## 5572644 (AAEL001872-PA) in Aedes aegypti

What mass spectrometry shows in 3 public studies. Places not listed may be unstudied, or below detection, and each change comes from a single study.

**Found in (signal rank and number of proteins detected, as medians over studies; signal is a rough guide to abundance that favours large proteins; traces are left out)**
* Aag-2 cells — #15 of 1400 (1 study)
* Aag-2 cells (Aedes aegypti with Chikungunya virus) — #17 of 1300 (1 study)
* testis (Aedes aegypti with Wolbachia pipientis) — #51 of 2400 (1 study)
* larva — #76 of 860 (1 study)
* adult female — #56 of 450 (1 study)
* embryo (Aedes aegypti with Wolbachia pipientis) — #130 of 1000 (1 study)